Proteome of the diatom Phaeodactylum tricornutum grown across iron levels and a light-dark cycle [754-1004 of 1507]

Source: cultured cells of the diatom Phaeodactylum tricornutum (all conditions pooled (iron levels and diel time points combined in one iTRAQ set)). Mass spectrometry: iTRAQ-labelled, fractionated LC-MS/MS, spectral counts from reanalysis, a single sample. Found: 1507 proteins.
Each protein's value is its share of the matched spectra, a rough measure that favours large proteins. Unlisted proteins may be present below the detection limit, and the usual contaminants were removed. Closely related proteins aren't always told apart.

3-isopropylmalate dehydratase (PTTT1_LOCUS3402) [A0A8J9SMZ3]: 0.032%; Importin subunit beta-1/Transportin-1-like TPR repeats domain-containing protein (PTTT1_LOCUS23740) [A0A8J9SWF3]: 0.032%; Cytochrome c domain-containing protein (PTTT1_LOCUS8145) [A0A8J9SZX4]: 0.032%; FAD/NAD(P)-binding domain-containing protein (PTTT1_LOCUS20567) [A0A8J9T2D6]: 0.032%; Peptidase C14 caspase domain-containing protein (PTTT1_LOCUS21384) [A0A8J9T537]: 0.032%; Uncharacterized protein (PTTT1_LOCUS47035) [A0A8J9T5A4]: 0.032%; CS domain-containing protein (PTTT1_LOCUS4464) [A0A8J9WZX5]: 0.032%; Guanine nucleotide-binding protein subunit beta-like protein (PTTT1_LOCUS40887) [A0A8J9XAI7]: 0.032%; Small ribosomal subunit protein uS9c (rps9) [A0A6B9XNF3]: 0.032%; VWFA domain-containing protein (PTTT1_LOCUS25734) [A0A8J9S693]: 0.032%; Uncharacterized protein (PTTT1_LOCUS15413) [A0A8J9TA02]: 0.032%; Membrane insertase YidC/Oxa/ALB C-terminal domain-containing protein (PTTT1_LOCUS26749) [A0A8J9X7K6]: 0.032%; Uncharacterized protein (PTTT1_LOCUS9368) [A0A8J9X410]: 0.032%; Mpv17-like protein 2 (PTTT1_LOCUS23503) [A0A8J9X502]: 0.032%; FAD/NAD(P)-binding domain-containing protein (PTTT1_LOCUS10684) [A0A8J9TGN5]: 0.032%; Transmembrane 9 superfamily member (PTTT1_LOCUS13255) [A0A8J9X2B8]: 0.032%; AAA+ ATPase domain-containing protein (PTTT1_LOCUS14987) [A0A8J9X3B3]: 0.032%; NmrA-like domain-containing protein (PTTT1_LOCUS33160) [A0A8J9X8W0]: 0.032%; Methyltransferase domain-containing protein (PTTT1_LOCUS3996) [A0A8J9X2X1]: 0.032%; AAA+ ATPase domain-containing protein (PTTT1_LOCUS34462) [A0A8J9SAK7]: 0.032%; Uncharacterized protein (PTTT1_LOCUS4402) [A0A8J9SEB6]: 0.032%; Aspartate kinase (A0A172E6T9): 0.032%; Ribosomal protein S3 (rps3) [A0A6G7IV77]: 0.032%.
4Fe-4S ferredoxin-type domain-containing protein (PTTT1_LOCUS18381) [A0A8J9X1R0]: 0.032%; Methionine aminopeptidase (PTTT1_LOCUS1170) [A0A8J9T464]: 0.032%; Glutamyl-tRNA reductase (PTTT1_LOCUS26430) [A0A8J9T4S7]: 0.032%; Uncharacterized protein (PTTT1_LOCUS29478) [A0A8J9T893]: 0.032%; J domain-containing protein (PTTT1_LOCUS42844) [A0A8J9TB96]: 0.032%; GCVT N-terminal domain-containing protein (PTTT1_LOCUS30450) [A0A8J9TFJ6]: 0.032%; DUF2267 domain-containing protein (PTTT1_LOCUS55630) [A0A8J9TGE1]: 0.032%; Uncharacterized protein (PTTT1_LOCUS52116) [A0A8J9TZC9]: 0.032%; CRAL-TRIO domain-containing protein (PTTT1_LOCUS30838) [A0A8J9X4X9]: 0.032%; Uncharacterized protein (PTTT1_LOCUS44295) [A0A8J9X781]: 0.032%; Nicotinate-nucleotide pyrophosphorylase [carboxylating] (PTTT1_LOCUS48995) [A0A8J9X801]: 0.032%; Uncharacterized protein (PTTT1_LOCUS4792) [A0A8J9RZY5]: 0.032%; Uncharacterized protein (PTTT1_LOCUS37313) [A0A8J9SBJ8]: 0.032%; Lipoyl-binding domain-containing protein (PTTT1_LOCUS31707) [A0A8J9SCE2]: 0.032%; Methyltransferase (PTTT1_LOCUS54342) [A0A8J9SJD4]: 0.032%; Cold-shock domain-containing protein (PTTT1_LOCUS29359) [A0A8J9X845]: 0.032%; Proteasome subunit alpha type (PTTT1_LOCUS1431) [A0A8J9X2E4]: 0.032%; Large ribosomal subunit protein mL43 (PTTT1_LOCUS11191) [A0A8J9T196]: 0.032%; NB-ARC domain-containing protein (PTTT1_LOCUS9354) [A0A8J9X267]: 0.032%; Uncharacterized protein (PTTT1_LOCUS47551) [A0A8J9SHW6]: 0.032%; Proline dehydrogenase (PTTT1_LOCUS7017) [A0A8J9RZQ4]: 0.032%; Uncharacterized protein (PTTT1_LOCUS13864) [A0A8J9X341]: 0.032%; Zinc finger ZPR1-type domain-containing protein (PTTT1_LOCUS27904) [A0A8J9SY57]: 0.032%.
FAD-binding domain-containing protein (PTTT1_LOCUS11460) [A0A8J9S2H2]: 0.032%; Uncharacterized protein (PTTT1_LOCUS2848) [A0A8J9SDP8]: 0.032%; Nucleoporin NSP1-like C-terminal domain-containing protein (PTTT1_LOCUS17489) [A0A8J9T186]: 0.032%; methylmalonate-semialdehyde dehydrogenase (CoA acylating) (PTTT1_LOCUS13502) [A0A8J9THY1]: 0.032%; Exportin-1 C-terminal domain-containing protein (PTTT1_LOCUS33301) [A0A8J9TRF6]: 0.032%; Carbohydrate kinase PfkB domain-containing protein (PTTT1_LOCUS51818) [A0A8J9TZ84]: 0.032%; PDZ domain-containing protein (PTTT1_LOCUS6723) [A0A8J9WZH8]: 0.032%; PDZ domain-containing protein (PTTT1_LOCUS8027) [A0A8J9X0L3]: 0.032%; HEAT repeat-containing protein 1 (PTTT1_LOCUS10351) [A0A8J9X163]: 0.032%; anthranilate phosphoribosyltransferase (PTTT1_LOCUS18521) [A0A8J9X1S0]: 0.032%; tRNA(Phe) (4-demethylwyosine(37)-C(7)) aminocarboxypropyltransferase (PTTT1_LOCUS16734) [A0A8J9X5J2]: 0.032%; Plastid lipid-associated protein/fibrillin conserved domain-containing protein (PTTT1_LOCUS4788) [A0A8J9RZ18]: 0.032%; Alternative oxidase (PTTT1_LOCUS6089) [A0A8J9S0E9]: 0.032%; Haem-binding uptake Tiki superfamily ChaN domain-containing protein (PTTT1_LOCUS53426) [A0A8J9SHI7]: 0.032%; Cyclic nucleotide-binding domain-containing protein (PTTT1_LOCUS32015) [A0A8J9SQF1]: 0.032%; Uncharacterized protein (PTTT1_LOCUS34324) [A0A8J9T9V5]: 0.032%; Cytochrome b5 heme-binding domain-containing protein (PTTT1_LOCUS47413) [A0A8J9TLS5]: 0.032%; TPR-like protein (PTTT1_LOCUS27119) [A0A8J9SXT9]: 0.032%; UDP-glucose 4-epimerase (PTTT1_LOCUS38702) [A0A8J9SSP5]: 0.032%; peptidylprolyl isomerase (PTTT1_LOCUS7101) [A0A8J9T6F8]: 0.032%; Uncharacterized protein (PTTT1_LOCUS48134) [A0A8J9TD85]: 0.032%; Uncharacterized protein (PTTT1_LOCUS260) [A0A8J9WZ15]: 0.032%; Cytochrome c peroxidase, mitochondrial (PTTT1_LOCUS30244) [A0A8J9S9V9]: 0.032%.
Uncharacterized protein (PTTT1_LOCUS14408) [A0A8J9T2J3]: 0.032%; Eukaryotic translation initiation factor 3 subunit C N-terminal domain-containing protein (PTTT1_LOCUS42128) [A0A8J9X8D6]: 0.032%; Enoyl-CoA hydratase/isomerase domain-containing protein (PTTT1_LOCUS49086) [A0A8J9TY42]: 0.032%; 26S proteasome regulatory subunit Rpn7 N-terminal domain-containing protein (PTTT1_LOCUS26350) [A0A8J9X5J5]: 0.032%; 3-beta hydroxysteroid dehydrogenase/isomerase domain-containing protein (PTTT1_LOCUS23443) [A0A8J9X4Z7]: 0.032%; 50S ribosomal protein L17 (PTTT1_LOCUS13283) [A0A8J9SSD4]: 0.026%; Uncharacterized protein (PTTT1_LOCUS36368) [A0A8J9TAJ4]: 0.026%; Uncharacterized protein (PTTT1_LOCUS54551) [A0A8J9X7T0]: 0.026%; proteasome endopeptidase complex (PTTT1_LOCUS38159) [A0A8J9X507]: 0.026%; Uncharacterized protein (PTTT1_LOCUS3688) [A0A8J9X132]: 0.026%; Phosphomannomutase (PTTT1_LOCUS23177) [A0A8J9S734]: 0.026%; Diacylglycerol O-acyltransferase (PTTT1_LOCUS16220) [A0A8J9X3I4]: 0.026%; Thioredoxin domain-containing protein (PTTT1_LOCUS42592) [A0A8J9TB61]: 0.026%; Aspartate/glutamate/uridylate kinase domain-containing protein (PTTT1_LOCUS29331) [A0A8J9X637]: 0.026%; Farnesyl diphosphate synthase (PTTT1_LOCUS30652) [A0A8J9T6G4]: 0.026%; Ankyrin repeat protein (PTTT1_LOCUS14848) [A0A8J9T9S8]: 0.026%; Uncharacterized protein (PTTT1_LOCUS10215) [A0A8J9SY60]: 0.026%; 3-ketoacyl-CoA synthase (kas) [Q2TNU6]: 0.026%; Aspartate kinase (PTTT1_LOCUS14574) [A0A8J9T2L8]: 0.026%; peptidylprolyl isomerase (PTTT1_LOCUS12301) [A0A8J9T1S3]: 0.026%; Uncharacterized protein (PTTT1_LOCUS18543) [A0A8J9T1M9]: 0.026%; Uncharacterized protein (PTTT1_LOCUS6797) [A0A8J9SZC6]: 0.026%; Thioredoxin domain-containing protein (PTTT1_LOCUS10947) [A0A8J9SYI2]: 0.026%.
Coatomer subunit zeta (PTTT1_LOCUS42870) [A0A8J9SEQ5]: 0.026%; Myosin G (C6JVY9): 0.026%; Bile acid:sodium symporter family protein (PTTT1_LOCUS54891) [A0A8J9XAR6]: 0.026%; peptidylprolyl isomerase (PTTT1_LOCUS21879) [A0A8J9T5A8]: 0.026%; ATP-dependent Clp protease proteolytic subunit (PTTT1_LOCUS34714) [A0A8J9X4G3]: 0.026%; Large ribosomal subunit protein uL4m (PTTT1_LOCUS29714) [A0A8J9SYT8]: 0.026%; Mitochondrial carrier (PTTT1_LOCUS34699) [A0A8J9T0Q0]: 0.026%; 2-oxo-4-hydroxy-4-carboxy-5-ureidoimidazoline decarboxylase (PTTT1_LOCUS35469) [A0A8J9T0Z6]: 0.026%; Ribosomal protein S16 (PTTT1_LOCUS46851) [A0A8J9T583]: 0.026%; RNA helicase (PTTT1_LOCUS25847) [A0A8J9T6Z0]: 0.026%; 4-hydroxy-tetrahydrodipicolinate synthase (PTTT1_LOCUS53308) [A0A8J9TFA1]: 0.026%; Chlorophyll a-b binding protein, chloroplastic (PTTT1_LOCUS50880) [A0A8J9TFJ8]: 0.026%; MPN domain-containing protein (PTTT1_LOCUS44252) [A0A8J9TKL9]: 0.026%; Uncharacterized protein (PTTT1_LOCUS3872) [A0A8J9X0I1]: 0.026%; Uncharacterized protein (PTTT1_LOCUS26271) [A0A8J9X5J0]: 0.026%; Uncharacterized protein (PTTT1_LOCUS45988) [A0A8J9X6B6]: 0.026%; Uncharacterized protein (PTTT1_LOCUS55746) [A0A8J9X816]: 0.026%; Uncharacterized protein (PTTT1_LOCUS46537) [A0A8J9X827]: 0.026%; protochlorophyllide reductase (PTTT1_LOCUS38558) [A0A8J9X9Z9]: 0.026%; Uncharacterized protein (PTTT1_LOCUS52108) [A0A8J9XA50]: 0.026%; Gelsolin-like domain-containing protein (PTTT1_LOCUS46914) [A0A8J9TCT6]: 0.026%; Small nuclear ribonucleoprotein Sm D3 (PTTT1_LOCUS1575) [A0A8J9TCL2]: 0.026%; Uncharacterized protein (PTTT1_LOCUS22170) [A0A8J9TCE8]: 0.026%.
Ribosomal protein S19 (rps19) [F1DGP7]: 0.026%; Pyruvate kinase (PTTT1_LOCUS31943) [A0A8J9S9Q3]: 0.026%; NADP-dependent oxidoreductase domain-containing protein (PTTT1_LOCUS34891) [A0A8J9SDE7]: 0.026%; ABC transporter domain-containing protein (PTTT1_LOCUS16746) [A0A8J9S363]: 0.026%; Uncharacterized protein (PTTT1_LOCUS28047) [A0A8J9S923]: 0.026%; Tubulin/FtsZ GTPase domain-containing protein (PTTT1_LOCUS15111) [A0A8J9S3Q6]: 0.026%; Uncharacterized protein (PTTT1_LOCUS40116) [A0A8J9X6Z6]: 0.026%; GH16 domain-containing protein (PTTT1_LOCUS49510) [A0A8J9X6W1]: 0.026%; UTP--glucose-1-phosphate uridylyltransferase (PTTT1_LOCUS33050) [A0A8J9X472]: 0.026%; phosphoribosylanthranilate isomerase (A0A8J9TPS4): 0.026%; Uncharacterized protein (PTTT1_LOCUS3458) [A0A8J9X0F6]: 0.026%; RNA helicase (PTTT1_LOCUS30319) [A0A8J9S9X0]: 0.026%; Mitochondrial carrier (PTTT1_LOCUS15778) [A0A8J9X3F5]: 0.026%; urease (PTTT1_LOCUS42057) [A0A8J9TAZ5]: 0.026%; Redoxin domain-containing protein (PTTT1_LOCUS50200) [A0A8J9TMU1]: 0.026%; Actin (PTTT1_LOCUS43983) [A0A8J9T465]: 0.026%; Uncharacterized protein (PTTT1_LOCUS31162) [A0A8J9T6N4]: 0.026%; Uncharacterized protein (PTTT1_LOCUS40178) [A0A8J9TA90]: 0.026%; Uncharacterized protein (PTTT1_LOCUS10412) [A0A8J9TGJ5]: 0.026%; Mitochondrial carrier protein (PTTT1_LOCUS35016) [A0A8J9TS51]: 0.026%; Aminoacyl-transfer RNA synthetases class-II family profile domain-containing protein (PTTT1_LOCUS36520) [A0A8J9X4R3]: 0.026%; 26S proteasome non-ATPase regulatory subunit 1/RPN2 N-terminal domain-containing protein (PTTT1_LOCUS51510) [A0A8J9X779]: 0.026%; Glycylpeptide N-tetradecanoyltransferase (PTTT1_LOCUS19578) [A0A8J9S5Q2]: 0.026%.
Uncharacterized protein (PTTT1_LOCUS10466) [A0A8J9S4M6]: 0.026%; Peptidyl-prolyl cis-trans isomerase (PTTT1_LOCUS1990) [A0A8J9RYU2]: 0.026%; Uncharacterized protein (PTTT1_LOCUS230) [A0A8J9RYJ4]: 0.026%; J domain-containing protein (PTTT1_LOCUS18631) [A0A8J9SKD5]: 0.026%; peptidylprolyl isomerase (PTTT1_LOCUS29469) [A0A8J9S8U2]: 0.026%; Large ribosomal subunit protein bL17c (PTTT1_LOCUS1929) [A0A8J9SMA6]: 0.026%; Class II aldolase/adducin N-terminal domain-containing protein (PTTT1_LOCUS17284) [A0A8J9S3D9]: 0.026%; 5'-3' exonuclease domain-containing protein (PTTT1_LOCUS648) [A0A8J9SLR6]: 0.026%; Uncharacterized protein (PTTT1_LOCUS5854) [A0A8J9S2Y2]: 0.026%; peptidylprolyl isomerase (PTTT1_LOCUS11318) [A0A8J9S2L4]: 0.026%; Cytochrome b559 subunit alpha (psbE) [A0A6B9XT71]: 0.026%; Tetratricopeptide repeat protein (PTTT1_LOCUS31677) [A0A8J9X8K7]: 0.026%; LRRK2 ARM repeat domain-containing protein (PTTT1_LOCUS55057) [A0A8J9XDN0]: 0.026%; PDZ domain-containing protein (PTTT1_LOCUS9813) [A0A8J9X1N9]: 0.026%; Uncharacterized protein (PTTT1_LOCUS54637) [A0A8J9X900]: 0.026%; VWFA domain-containing protein (PTTT1_LOCUS27084) [A0A8J9TED1]: 0.026%; sn-1-specific diacylglycerol lipase (PTTT1_LOCUS28193) [A0A8J9TPC8]: 0.026%; Ribosomal protein S11 (rps11) [A0A6G7IW62]: 0.026%; Uncharacterized protein (PTTT1_LOCUS34) [A0A8J9RYH5]: 0.026%; PDZ domain-containing protein (PTTT1_LOCUS8290) [A0A8J9SZZ3]: 0.026%; Mitochondrial processing peptidase (PTTT1_LOCUS19723) [A0A8J9X1Y6]: 0.026%; Amino acid transporter transmembrane domain-containing protein (PTTT1_LOCUS35249) [A0A8J9X5P1]: 0.026%; IBB domain-containing protein (PTTT1_LOCUS14938) [A0A8J9X575]: 0.026%.
Uncharacterized protein (PTTT1_LOCUS25067) [A0A8J9X3X2]: 0.026%; H/ACA ribonucleoprotein complex subunit (PTTT1_LOCUS2394) [A0A8J9X2L0]: 0.026%; Methyltransferase type 11 domain-containing protein (PTTT1_LOCUS7345) [A0A8J9SPL4]: 0.026%; WW domain-containing protein (PTTT1_LOCUS19286) [A0A8J9T4C9]: 0.026%; Uncharacterized protein (PTTT1_LOCUS46461) [A0A8J9SHI5]: 0.026%; Peptidase M20 dimerisation domain-containing protein (PTTT1_LOCUS24389) [A0A8J9X2R5]: 0.026%; Dienelactone hydrolase domain-containing protein (PTTT1_LOCUS6257) [A0A8J9TEI9]: 0.026%; Ornithine cyclodeaminase (PTTT1_LOCUS55049) [A0A8J9TG47]: 0.026%; Kinesin motor domain-containing protein (PTTT1_LOCUS47867) [A0A8J9TLX4]: 0.026%; Glycoside hydrolase family 31 N-terminal domain-containing protein (PTTT1_LOCUS51891) [A0A8J9TND6]: 0.026%; Receptor expression-enhancing protein (PTTT1_LOCUS26660) [A0A8J9TNQ9]: 0.026%; ATP-dependent Clp protease proteolytic subunit (PTTT1_LOCUS11971) [A0A8J9X0L0]: 0.026%; Fucosyltransferase (PTTT1_LOCUS12948) [A0A8J9X1Q5]: 0.026%; Isochorismatase-like domain-containing protein (PTTT1_LOCUS8311) [A0A8J9X1Y0]: 0.026%; Uncharacterized protein (PTTT1_LOCUS26012) [A0A8J9X435]: 0.026%; 3-hydroxybutyryl-CoA dehydrogenase (PTTT1_LOCUS20315) [A0A8J9TBS3]: 0.026%; ABC transporter domain-containing protein (PTTT1_LOCUS28792) [A0A8J9X4L1]: 0.026%; Uncharacterized protein (PTTT1_LOCUS13886) [A0A8J9X509]: 0.026%; NADH:ubiquinone oxidoreductase-like 20kDa subunit domain-containing protein (PTTT1_LOCUS39889) [A0A8J9X5B7]: 0.026%; GrpE protein homolog (PTTT1_LOCUS39085) [A0A8J9X6S9]: 0.026%; CobW/HypB/UreG nucleotide-binding domain-containing protein (PTTT1_LOCUS42062) [A0A8J9X6V8]: 0.026%; Nucleotide exchange factor SIL1 (PTTT1_LOCUS52205) [A0A8J9X915]: 0.026%; Importin subunit beta-1/Transportin-1-like TPR repeats domain-containing protein (PTTT1_LOCUS33921) [A0A8J9SD51]: 0.026%.
MHD domain-containing protein (PTTT1_LOCUS54136) [A0A8J9X9E1]: 0.026%; DUF1731 domain-containing protein (PTTT1_LOCUS2606) [A0A8J9TD36]: 0.026%; Late endosomal/lysosomal adaptor and MAPK and MTOR activator 5 (PTTT1_LOCUS27131) [A0A8J9T7F8]: 0.026%; Uncharacterized protein (PTTT1_LOCUS34366) [A0A8J9X942]: 0.026%; Glycosyltransferase family 32 protein (PTTT1_LOCUS792) [A0A8J9RYQ8]: 0.026%; H(+)-exporting diphosphatase (vppIb) [Q3LEI9]: 0.026%; Kinase (PTTT1_LOCUS51532) [A0A8J9X8E0]: 0.026%; Phytanoyl-CoA dioxygenase (PTTT1_LOCUS26214) [A0A8J9X7G7]: 0.026%; Ornithine aminotransferase (PTTT1_LOCUS13713) [A0A8J9X2E1]: 0.026%; alpha-1,2-Mannosidase (PTTT1_LOCUS30248) [A0A8J9SZ04]: 0.026%; PPIase cyclophilin-type domain-containing protein (PTTT1_LOCUS42524) [A0A8J9SEL2]: 0.026%; Uncharacterized protein (PTTT1_LOCUS48312) [A0A8J9SEJ9]: 0.026%; Helicase C-terminal domain-containing protein (PTTT1_LOCUS24061) [A0A8J9S5L4]: 0.026%; Uncharacterized protein (PTTT1_LOCUS2005) [A0A8J9S1M4]: 0.026%; DNA-directed RNA polymerases I, II, and III subunit RPABC1 (PTTT1_LOCUS26927) [A0A8J9T7C8]: 0.026%; Derlin (ycf90) [A0A6B9XN47]: 0.026%; Uncharacterized protein (PTTT1_LOCUS2864) [A0A8J9RZH0]: 0.026%; Uncharacterized protein (PTTT1_LOCUS10659) [A0A8J9S268]: 0.026%; MIR domain-containing protein (PTTT1_LOCUS23279) [A0A8J9S5C5]: 0.026%; ShKT domain-containing protein (PTTT1_LOCUS22637) [A0A8J9S6U1]: 0.026%; DUF1995 domain-containing protein (PTTT1_LOCUS47122) [A0A8J9SE45]: 0.026%; Uroporphyrinogen decarboxylase (URO-D) domain-containing protein (PTTT1_LOCUS46382) [A0A8J9SEX5]: 0.026%; RCC1-like domain-containing protein (PTTT1_LOCUS22783) [A0A8J9T5N1]: 0.026%.
DNA-directed RNA polymerase (RPB1) [B2KXL6]: 0.026%; B12-binding domain-containing protein (PTTT1_LOCUS54010) [A0A8J9X9D2]: 0.026%; XTP/dITP diphosphatase (PTTT1_LOCUS43441) [A0A8J9X8L7]: 0.026%; Pyrroline-5-carboxylate reductase catalytic N-terminal domain-containing protein (PTTT1_LOCUS34427) [A0A8J9X5J1]: 0.026%; peptidylprolyl isomerase (PTTT1_LOCUS2997) [A0A8J9X2Q7]: 0.026%; AAA+ ATPase domain-containing protein (PTTT1_LOCUS1341) [A0A8J9X017]: 0.026%; THIF-type NAD/FAD binding fold domain-containing protein (PTTT1_LOCUS51279) [A0A8J9TZ03]: 0.026%; Semialdehyde dehydrogenase NAD-binding domain-containing protein (PTTT1_LOCUS46157) [A0A8J9TLB1]: 0.026%; Uncharacterized protein (PTTT1_LOCUS26435) [A0A8J9X7I4]: 0.026%; C2 domain-containing protein (PTTT1_LOCUS14182) [A0A8J9SZX3]: 0.026%; Uncharacterized protein (PTTT1_LOCUS14330) [A0A8J9T2I3]: 0.026%; proton-translocating NAD(P)(+) transhydrogenase (PTTT1_LOCUS33741) [A0A8J9T9P8]: 0.026%; Eukaryotic translation initiation factor 3 subunit K (PTTT1_LOCUS47683) [A0A8J9X6L1]: 0.026%; Phosphoinositide phospholipase C (PTTT1_LOCUS14439) [A0A8J9X538]: 0.026%; DUF6824 domain-containing protein (PTTT1_LOCUS39682) [A0A8J9TA19]: 0.026%; NADH dehydrogenase [ubiquinone] 1 alpha subcomplex subunit 13 (PTTT1_LOCUS39743) [A0A8J9TBT7]: 0.026%; HSF-type DNA-binding domain-containing protein (PTTT1_LOCUS49265) [A0A8J9X819]: 0.026%; Trs120/TRAPPC9 N-terminal domain-containing protein (PTTT1_LOCUS53734) [A0A8J9SHP7]: 0.026%; Uncharacterized protein (PTTT1_LOCUS11125) [A0A8J9S2C5]: 0.026%; Electron transfer flavoprotein alpha/beta-subunit N-terminal domain-containing protein (PTTT1_LOCUS5013) [A0A8J9WZ71]: 0.026%; Uncharacterized protein (PTTT1_LOCUS51501) [A0A8J9SJ86]: 0.026%; EF-hand domain-containing protein (PTTT1_LOCUS5590) [A0A8J9S0D0]: 0.026%; Tyrosinase copper-binding domain-containing protein (PTTT1_LOCUS30588) [A0A8J9S7Y1]: 0.026%.
Exportin-7/Ran-binding protein 17 TPR repeats domain-containing protein (PTTT1_LOCUS28827) [A0A8J9S8K8]: 0.026%; THIF-type NAD/FAD binding fold domain-containing protein (PTTT1_LOCUS22841) [A0A8J9S941]: 0.026%; Protein-S-isoprenylcysteine O-methyltransferase (PTTT1_LOCUS21258) [A0A8J9X3M7]: 0.026%; Uncharacterized protein (PTTT1_LOCUS7780) [A0A8J9SX14]: 0.026%; U3 small nucleolar RNA-associated protein 22 (PTTT1_LOCUS17664) [A0A8J9SU26]: 0.026%; Signal peptidase complex subunit 2 (PTTT1_LOCUS23744) [A0A8J9S6Q0]: 0.026%; Prokaryotic-type class I peptide chain release factors domain-containing protein (PTTT1_LOCUS13388) [A0A8J9S5R7]: 0.026%; Uncharacterized protein (PTTT1_LOCUS2266) [A0A8J9S1Q5]: 0.026%; Uncharacterized protein (PTTT1_LOCUS41284) [A0A8J9X5J3]: 0.026%; PUA domain-containing protein (PTTT1_LOCUS36741) [A0A8J9SBD1]: 0.026%; Dynein intermediate chain (PTTT1_LOCUS25691) [A0A8J9S7F1]: 0.026%; UBA domain-containing protein (PTTT1_LOCUS29235) [A0A8J9SYM9]: 0.026%; Uncharacterized protein (PTTT1_LOCUS26294) [A0A8J9X7H2]: 0.026%; CobW C-terminal domain-containing protein (PTTT1_LOCUS36248) [A0A8J9X794]: 0.026%; Alpha-D-phosphohexomutase alpha/beta/alpha domain-containing protein (PTTT1_LOCUS28032) [A0A8J9X4X3]: 0.026%; Uncharacterized protein (PTTT1_LOCUS24177) [A0A8J9TMJ5]: 0.026%; UBX domain-containing protein (PTTT1_LOCUS4236) [A0A8J9X171]: 0.021%; ABC transporter domain-containing protein (PTTT1_LOCUS36394) [A0A8J9T8K2]: 0.021%; Crossover junction endonuclease MUS81-like HHH domain-containing protein (PTTT1_LOCUS7767) [A0A8J9X1U3]: 0.021%; Uncharacterized protein (PTTT1_LOCUS7957) [A0A8J9X198]: 0.021%; Uncharacterized protein (PTTT1_LOCUS16622) [A0A8J9X1F2]: 0.021%.